# Homo sapiens Glutathione-specific gamma-glutamylcyclotransferase 2 (CHAC2)

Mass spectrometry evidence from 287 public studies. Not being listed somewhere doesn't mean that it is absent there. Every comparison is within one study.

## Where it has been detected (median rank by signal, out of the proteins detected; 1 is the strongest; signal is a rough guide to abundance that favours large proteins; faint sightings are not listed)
  lymphoma cell lines: no. 1900 of 9100 (1 study)
  reticulocytes: no. 710 of 1200 (1 study)
  bone marrow reticulocytes: no. 940 of 1700 (1 study)
  HMEC-1 cells: no. 1600 of 3300 (1 study)
  sperm: no. 2600 of 6800 (2 studies, 2100 to 3200)
  OE33 cells: no. 2400 of 5500 (1 study)
  OV81.2 cells: no. 2700 of 7200 (1 study)
  Mast97 cells: no. 3000 of 8700 (1 study)
  pancreatic cancer cells: no. 2500 of 6300 (1 study)
  RPMI-8226 cells: no. 2600 of 6200 (2 studies, 2300 to 2900)
  PSN1 cells: no. 3200 of 8900 (1 study)
  Hs 578T cells: no. 2500 of 5500 (1 study)
  NCI-H2030 cells: no. 2800 of 6500 (2 studies, 2100 to 3400)
  293T cells: no. 3000 of 7600 (1 study)
  skin organoid epidermis: no. 2900 of 7100 (1 study)
  293T cells (Homo sapiens with Severe acute respiratory syndrome coronavirus 2): no. 3000 of 7600 (1 study)
  testis: no. 2600 of 5700 (1 study)
  HEK293 cells: no. 2900 of 7100 (25 studies, middle half 2100 to 3800)
  SUM159PT cells: no. 2700 of 6200 (2 studies, 2600 to 2900)
  SaOS-2 cells: no. 2600 of 5400 (2 studies, 2400 to 2700)
  H4 neuroglioma cells: no. 2200 of 3500 (1 study)
  HL-60 cells: no. 2700 of 5400 (3 studies, 1400 to 3900)
  U937 cells: no. 3000 of 6400 (1 study)
  HEK293T cells: no. 2900 of 5900 (24 studies, middle half 2400 to 3300)
  soleus muscle: no. 2900 of 5800 (1 study)
  Ishikawa cells: no. 3100 of 6800 (1 study)
  SeAx cells: no. 2200 of 3500 (1 study)
  KMS-34 cells: no. 2600 of 4700 (1 study)
  U1 cells (Homo sapiens with Human immunodeficiency virus 1): no. 3100 of 6400 (1 study)
  RKO cells: no. 3300 of 7300 (3 studies, 2600 to 3500)
  H1299 cells: no. 3000 of 5900 (2 studies, 2100 to 3900)
  MAST109 cells: no. 3600 of 8700 (1 study)
  vertebra bone marrow: no. 2900 of 5400 (1 study)
  Jurkat cells: no. 3200 of 6700 (10 studies, middle half 2800 to 3600)
  Kasumi-1 cells: no. 2700 of 4500 (1 study)
  HEK293T cells (Homo sapiens with Severe acute respiratory syndrome coronavirus 2): no. 2900 of 5200 (1 study)
  DU145 cells: no. 3100 of 6000 (1 study)
  jejunal mucosa: no. 3200 of 6400 (1 study)
  T cells: no. 2500 of 3900 (2 studies, 1900 to 3200)
  Ramos cells: no. 3300 of 6600 (3 studies, 2400 to 4700)
  Merkel cell carcinoma xenograft tumor (Homo sapiens with Mus musculus): no. 4300 of 11000 (1 study)
  MOLM-13 cells: no. 3400 of 6600 (2 studies, 1700 to 5100)
  transplanted colon organoids: no. 3400 of 6700 (1 study)
  DLD-1 cells: no. 4000 of 8900 (3 studies, 1500 to 4600)
  MDA-MB-231 cells: no. 3200 of 5700 (5 studies, 1800 to 4800)
  NCI-H1568 cells: no. 3600 of 7200 (1 study)
  HCT116 cells: no. 3500 of 6700 (13 studies, middle half 3100 to 4200)
  Flp-In 293 cells: no. 3700 of 7700 (1 study)
  COR-L24 cells: no. 3900 of 8500 (1 study)
  MM.1S cells: no. 3600 of 6900 (4 studies, 3100 to 4400)
  HEK293 Flp-In cells: no. 4000 of 8400 (1 study)
  MIA PaCa-2 cells: no. 3500 of 6500 (6 studies, 2900 to 4100)
  HT-1080 cells: no. 3500 of 6600 (2 studies, 3000 to 4100)
  1321N1 cells: no. 4500 of 11000 (1 study)
  THP-1 cells: no. 3000 of 4800 (2 studies, 2000 to 4100)
  MEG-01 cells: no. 3800 of 7400 (1 study)
  SK-MEL-147 cells: no. 3900 of 8000 (1 study)
  LNCaP AI cells: no. 3600 of 6700 (1 study)
  U2OS cells: no. 3700 of 7000 (8 studies, middle half 3500 to 4000)
  iPSC-derived dopaminergic neurons: no. 4100 of 8800 (1 study)
  LS180 cells: no. 4700 of 11000 (1 study)
  H460 cells: no. 3600 of 6500 (1 study)
  OVCAR-8 cells: no. 3600 of 6300 (2 studies, 3300 to 3800)
  dermal microvascular endothelial cells: no. 3700 of 6700 (2 studies, 3500 to 3900)
  HAP1 cells: no. 3800 of 7200 (8 studies, middle half 3400 to 3900)
  umbilical vein endothelial cells: no. 3700 of 6500 (1 study)
  NT2-D1 cells: no. 3200 of 4800 (1 study)
  NCI-H929 cells: no. 4200 of 8500 (1 study)
  T-REx-293 cells: no. 3900 of 7100 (2 studies, 3400 to 4400)
  A2780 cells: no. 4000 of 7600 (2 studies, 4000 to 4100)
  cultured cancer cells: no. 4300 of 8300 (1 study)
  A549 cells (Homo sapiens with Simian adenovirus Y25 with Severe acute respiratory syndrome coronavirus 2): no. 3700 of 6400 (1 study)
  Huh7 cells: no. 4300 of 8200 (5 studies, 3300 to 6100)
  PC-3 cells: no. 4200 of 7500 (4 studies, 3200 to 5700)
  ERα-CALUX cells: no. 3300 of 4700 (1 study)
  K562 cells: no. 4000 of 6900 (16 studies, middle half 3000 to 4500)
  differentiated neural progenitor cells: no. 3700 of 5900 (1 study)
  KCNR cells: no. 4500 of 8700 (1 study)
  glioblastoma cells: no. 3600 of 5400 (2 studies, 2300 to 4900)
  NB1 cells: no. 4400 of 8300 (2 studies, 3900 to 5000)
  OECM-1 cells: no. 4000 of 6700 (1 study)
  A549 cells (Homo sapiens with Influenza B virus): no. 3600 of 5300 (1 study)
  AsPC-1 cells: no. 4000 of 6700 (1 study)
  embryoid bodies: no. 4800 of 9500 (1 study)
  T-ALL cells: no. 4200 of 7500 (1 study)
  SH-SY5Y cells: no. 4700 of 9000 (6 studies, 4200 to 5600)
  Huh7 cells (Homo sapiens with Severe acute respiratory syndrome coronavirus 2): no. 4300 of 7600 (1 study)
  A431 cells: no. 4400 of 7900 (1 study)
  A549-ACE2 cells (Homo sapiens with Severe acute respiratory syndrome coronavirus 2): no. 3800 of 5700 (2 studies, 3500 to 4000)
  LM3 cells: no. 3600 of 5300 (1 study)
  A375 cells: no. 4300 of 7400 (6 studies, 2300 to 5200)
  SK-MEL-28 cells: no. 5200 of 11000 (1 study)
  LNCaP cells: no. 4400 of 7800 (2 studies, 4200 to 4700)
  SW480 cells: no. 4400 of 7700 (4 studies, 1800 to 5000)
  LS174T cells: no. 3900 of 6000 (1 study)
  LS1034 cells: no. 4500 of 7900 (1 study)
  cervical squamous cell carcinoma cells: no. 4000 of 6300 (1 study)
  A673 cells: no. 4000 of 6300 (1 study)
  A549-ACE2 cells: no. 3800 of 5700 (2 studies, 3500 to 4200)
  MCF-7 cells: no. 4400 of 7300 (6 studies, 2200 to 4700)
  BLM cells: no. 4500 of 7700 (1 study)
  A549-hACE2 cells (Homo sapiens with Severe acute respiratory syndrome coronavirus 2): no. 4200 of 6700 (1 study)
  MOLT-4 cells: no. 4000 of 6100 (1 study)
  melanoma cells: no. 4400 of 7400 (1 study)
  WM239A cells: no. 4300 of 7200 (1 study)
  LPS141 cells: no. 4600 of 8200 (1 study)
  A549 cells: no. 4400 of 7400 (13 studies, middle half 4000 to 4800)
  OCI-Ly1 cells: no. 4600 of 7900 (1 study)
  A549-hACE2 cells: no. 4300 of 6700 (1 study)
  osteosarcoma cells: no. 4400 of 7100 (1 study)
  MelJuSo cells: no. 4300 of 6700 (1 study)
  SK-MEL-2 cells: no. 4700 of 8000 (1 study)
  GP2d cells: no. 4100 of 6200 (1 study)
  EGI-1 cells: no. 4000 of 5800 (1 study)
  U-87 MG cells: no. 4700 of 7900 (2 studies, 4400 to 4900)
  brain endothelial cells: no. 4900 of 8500 (1 study)
  HMy2.C1R cells: no. 4600 of 7700 (1 study)
  A549 cells (Homo sapiens with Influenza A virus): no. 4900 of 8600 (3 studies, 2300 to 5800)
  SNU-C5 cells: no. 4700 of 8000 (1 study)
  SNU-C5 cells (Homo sapiens with Escherichia coli): no. 5100 of 9100 (1 study)
  cultured breast cell line: no. 4500 of 6900 (1 study)
  Calu-3 cells (Homo sapiens with Severe acute respiratory syndrome coronavirus 2): no. 4600 of 7400 (1 study)
  TEX cells: no. 4500 of 6800 (1 study)
  NCI-H1975 cells: no. 4800 of 7900 (1 study)
  kidney endothelial cells: no. 5000 of 8500 (1 study)
  ovarian clear cell carcinoma cells: no. 4300 of 6100 (1 study)
  induced pluripotent stem cells: no. 4900 of 7900 (6 studies, 3700 to 5400)
  RC-K8 cells: no. 4900 of 7800 (1 study)
  HaCaT cells: no. 5200 of 9000 (2 studies, 5000 to 5400)
  HT-29 cells: no. 5300 of 9100 (3 studies, 3600 to 5700)
  LM2 cells: no. 4700 of 7400 (1 study)
  MDA-MB-468 cells: no. 4500 of 6700 (3 studies, 2500 to 4600)
  SK-N-BE(2) cells: no. 4800 of 7600 (1 study)
  SEM cells: no. 5000 of 8100 (1 study)
  SW1463 cells: no. 5200 of 8600 (1 study)
  PANC-1 cells: no. 5100 of 8200 (2 studies, 4900 to 5400)
  GAMG cells: no. 4800 of 7400 (1 study)
  MV4-11 cells: no. 5200 of 8400 (2 studies, 4100 to 6200)
  hTERT RPE-1 cells: no. 5000 of 7800 (2 studies, 4900 to 5100)
  lung endothelial cells: no. 5200 of 8500 (1 study)
  NCI-H660 cells: no. 5500 of 9500 (1 study)
  TT cells: no. 5100 of 8100 (1 study)
  MCF10A cells: no. 4900 of 7400 (3 studies, 4400 to 6400)
  jejunal enteroids: no. 4700 of 6700 (1 study)
  VCaP cells: no. 4800 of 7100 (1 study)
  HMC3 cells: no. 5200 of 8200 (1 study)
  EBC-1 cells: no. 4900 of 7100 (1 study)
  JJN-3 cells: no. 5300 of 8400 (1 study)
  NALM-6 cells: no. 5200 of 8100 (1 study)
  embryonic stem cells: no. 5600 of 9300 (2 studies, 5000 to 6200)
  placenta barrier model: no. 4900 of 7000 (1 study)
  OPM-2 cells: no. 5300 of 8100 (1 study)
  cancer cell lines: no. 5100 of 7300 (1 study)
  IMR-90 cells: no. 5200 of 7500 (1 study)
  prostate cancer cells: no. 5900 of 9600 (1 study)
  endothelial colony forming cells: no. 5600 of 8300 (1 study)
  Flp-In T-REx 293 cells: no. 5600 of 8300 (1 study)
  cardiac endothelial cells: no. 5700 of 8400 (1 study)
  HepG2 cells: no. 5700 of 8200 (3 studies, 5200 to 6000)
  HUVEC: no. 5800 of 8500 (3 studies, 3700 to 6400)
  KYSE-270 cells: no. 5800 of 8300 (1 study)
  aortic endothelial cells: no. 5900 of 8600 (1 study)

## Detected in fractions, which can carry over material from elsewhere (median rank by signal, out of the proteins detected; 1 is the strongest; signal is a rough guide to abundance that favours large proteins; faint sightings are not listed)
  SW480 cells, culture medium: no. 820 of 5100 (1 study)
  HEK293F cells, cytoplasm: no. 1300 of 5700 (1 study)

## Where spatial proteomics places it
  cytosol: U2OS cells, NCI-H1975 cells, HEK293 cells, CFBE41o- cells

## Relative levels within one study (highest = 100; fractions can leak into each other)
  haematopoietic and lymphoid cancer cell lines 100, bone cancer cell lines 50, pleura cancer cell lines 48, lung cancer cell lines 46, down to biliary tract cancer cell lines 17
  HCC38 cells 100, BT-20 cells 85, CAL-51 cells 80, SUM149PT cells 70, down to HCC1419 cells 36
  HEK293T cells 100, Jurkat cells 95, SK-N-AS cells 45, CAL-33 cells 36
  HLE cells 100, HLF cells 93, HuH-1 cells 72, PH5CH hepatocytes 69, down to SNU-387 cells 11
  NCI-H2030 cells 100, Jurkat cells 86, SK-MEL-147 cells 71, K562 cells 58, down to MCF7 cells 16
  U2OS cells 100, HEK293 cells 87, RKO cells 59, Jurkat cells 53, down to LNCaP cells 6
  HLE cells 100, HLF cells 93, HuH-1 cells 72, PH5CH cells 69, down to SNU-387 cells 11

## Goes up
  BRAF-inhibitor-resistant human A375R melanoma cells selected with PLX4032 vs human A375 melanoma cells | BRAF-inhibitor-resistant A375R vs parental A375, both DMSO-treated | 1.9-fold (n=4)
  primary B cells isolated from human peripheral blood and cultured | EBV infection (2 days) vs uninfected | 3.4-fold (n=3)
  primary B cells isolated from human peripheral blood and cultured | EBV infection (4 days) vs uninfected | 7.8-fold (n=3)
  primary B cells isolated from human peripheral blood and cultured | EBV infection (7 days) vs uninfected | 6.3-fold (n=3)
  primary B cells isolated from human peripheral blood and cultured | EBV infection (14 days) vs uninfected | 5.1-fold (n=3)
  primary B cells isolated from human peripheral blood and cultured | EBV infection (28 days) vs uninfected | 5.3-fold (n=3)
  human HCT116 colorectal cancer cells | BRG1 knockout after 8 months vs early time point | 1.7-fold (n=2)
  human HEK293T cells | MG132 vs DMSO in cysteine-free medium | 1.5-fold (n=4)
  human induced pluripotent stem cells 201B7 vs human dermal fibroblasts HDF1388 in culture | iPSC 201B7 vs parental dermal fibroblasts | 8.8-fold (n=3)
  human U-2 OS osteosarcoma cells | 39 °C vs 37 °C in non-silencing control cells | 2-fold (n=4)

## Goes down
  human acute myeloid leukaemia cells | TGS1 knockdown vs control shRNA | 1.7-fold (n=3)
  human CD4+ T cells infected in vitro with wild-type HIV-1 | tazemetostat vs DMSO, wild-type HIV-1 infection | 1.5-fold (n=6)
  10-week cortical organoids differentiated from human induced pluripotent stem cells vs human induced pluripotent stem cells (UCLiOO017-A-1 line) | cortical organoids (IDMA medium) vs undifferentiated iPSCs | quantified only in iPSC (n=3)
  10-week cortical organoids differentiated from human induced pluripotent stem cells vs human induced pluripotent stem cells (UCLiOO017-A-1 line) | cortical organoids (BrainPhys medium) vs undifferentiated iPSCs | 1.9-fold (n=3)
  embryoid bodies differentiated from human H9 embryonic stem cells vs human H9 embryonic stem cells | embryoid body differentiation vs undifferentiated stem cells | 1.5-fold (n=3)
  embryoid bodies differentiated from human HS980 embryonic stem cells vs human HS980 embryonic stem cells | embryoid body differentiation vs undifferentiated stem cells | 2-fold (n=3)
  human Huh7 cells | 10 µM DUBTAC A1 (48 h) vs DMSO | 1.6-fold (n=3)
  NP-40-soluble fraction of human IMR90 lung fibroblasts | replicative senescent vs proliferative | 1.6-fold (n=4)
  proliferative early-passage human IMR90 lung fibroblasts | serum starvation (0.01% FBS, 1 day) vs complete medium | 1.8-fold (n=3)
  human hiPSC-derived Ngn2-induced neurons vs human hiPSCs | Ngn2-induced neurons (18 days) vs hiPSCs | 5.3-fold (n=2)
  H9 human embryonic stem cells differentiating into induced neurons by NGN2 induction | day 8 vs day 0 of neuronal differentiation | 1.3-fold (n=2)
  human KOLF2.1J iPSCs differentiated into neurons in culture | day 3 of neuronal differentiation vs undifferentiated iPSCs | 2-fold (n=5)
  human KOLF2.1J iPSCs differentiated into neurons in culture | day 7 of neuronal differentiation vs undifferentiated iPSCs | 4.4-fold (n=5)
  human KOLF2.1J iPSCs differentiated into neurons in culture | day 28 of neuronal differentiation vs undifferentiated iPSCs | 2.3-fold (n=5)
  human Ff-I01 iPSCs differentiated into hepatocyte-like cells in 2D culture | day 7 of differentiation vs day 0 iPSCs | 3.5-fold (n=3)
  human Ff-I01 iPSCs differentiated into hepatocyte-like cells in 2D culture | day 9 of differentiation vs day 0 iPSCs | 3.9-fold (n=3)
  human Ff-I01 iPSCs differentiated into hepatocyte-like cells in 2D culture | day 11 of differentiation vs day 0 iPSCs | 5.8-fold (n=3)
  human Ff-I01 iPSCs differentiated into hepatocyte-like cells in 2D culture | day 13 of differentiation vs day 0 iPSCs | 7.6-fold (n=3)
  human Ff-I01 iPSCs differentiated into hepatocyte-like cells in 2D culture | day 21 of differentiation vs day 0 iPSCs | 6.9-fold (n=3)
  human K562 cells with SNORD127 gene inactivated | PMA vs untreated, in SNORD127-inactivated cells | 1.5-fold (n=3)
  human K562 cells with SNORD98 gene inactivated | PMA vs untreated, in SNORD98-inactivated cells | 1.7-fold (n=4)
  human K562 leukemia cells | CDS2 knockout vs control sgRNA | 1.5-fold (n=4)
  human LNCaP cells grown in charcoal-stripped serum medium | 10 nM R1881 vs ethanol vehicle | 1.6-fold (n=3)
  human MCF-7 breast cancer cells FACS-sorted from 3D spheroids | co-culture with neural progenitor cells vs spheroids alone | 1.9-fold (n=4)
  human MCF7 breast cancer cells | tamoxifen-resistant (TAMR) cells with 4-hydroxytamoxifen vs parental cells in normal medium | 1.6-fold (n=3)
  human MCF7 breast cancer cells | long-term estrogen deprivation vs parental regular medium | 1.7-fold (n=3)
  human MDA-MB-231 breast cancer cells | palbociclib (7 days) vs DMSO, in serum-containing medium | 2.4-fold (n=2)
  human MDA-MB-231 breast cancer cells | palbociclib (7 days) vs DMSO, serum-free medium for the last 24 h | 1.8-fold (n=3)
  human NCI-H2030 lung cancer cells | CDS2 knockout vs control sgRNA | 1.6-fold (n=4)
  human OE33 oesophageal adenocarcinoma cells | radioresistant OE33R vs parental radiosensitive OE33P | 1.5-fold (n=4)
  human OMM2.5 uveal melanoma cells expressing Cas9 with a doxycycline-inducible CDS2 sgRNA | doxycycline-induced CDS2 knockout vs DMSO vehicle | 1.5-fold (n=3)
  human PANC-1 pancreatic cancer cells | PRLX-93936 (500 nM, 10 h) vs DMSO | 1.6-fold (n=3)
  human PC3 cells | compound T (48 h) vs DMSO | 1.6-fold (n=3)
  human ReNcell neural stem cells differentiated into neurons | day 3 vs day 0 of neuronal induction, 2D culture | 1.9-fold (n=2)
  human ReNcell neural stem cells differentiated into neurons | day 8 vs day 0 of neuronal induction, 2D culture | 2.7-fold (n=2)
  human ReNcell neural stem cells differentiated into neurons | day 18 vs day 0 of neuronal induction, 2D culture | 1.9-fold (n=2)
  in vitro differentiated human SGBS adipocytes | 10 µM TBBPA vs DMSO (4 days) | 1.6-fold (n=4)
  in vitro differentiated human SGBS adipocytes | 10 µM TBBPA vs DMSO (8 days) | 2-fold (n=4)
  human SH-SY5Y neuroblastoma cells | differentiation for 10 days vs undifferentiated, wild type | 1.7-fold (n=3)
  human pluripotent stem cells differentiating into cerebral organoids | 4 days vs 0 min of differentiation | 1.6-fold (n=4)

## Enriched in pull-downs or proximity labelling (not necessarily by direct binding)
  GlcNAz click-chemistry pull-downs from human HEK293T cells | GlcNAz labeling vs no GlcNAz | 7-fold (n=3)
  anti-FLAG pull-downs from human HEK293T cells | FLAG-USP19 pull-down vs FLAG-MXRA8 pull-down | quantified only in USP19 bait (n=4)

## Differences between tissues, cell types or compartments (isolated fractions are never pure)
  Homo sapiens CD4+ T cells | nucleus vs cytosol, resting cells | 3.6-fold lower (n=3)
  Homo sapiens CD4+ T cells | membrane/organelle fraction vs cytosol, resting cells | 3.3-fold lower (n=3)
  Homo sapiens | immortalized HCMEC/D3 cells vs primary HBMVEC | 1.6-fold lower (n=3)
  Homo sapiens HEK293F cells | nuclear fraction vs cytoplasmic fraction | 2.2-fold lower (n=4)
  Homo sapiens | HepG2 cells vs PH5CH hepatocytes | 2.2-fold lower (n=3)
  Homo sapiens | hiPS cells vs HEK293 cells, both carrying inducible KRAB-dCas9 | 3.7-fold lower (n=3)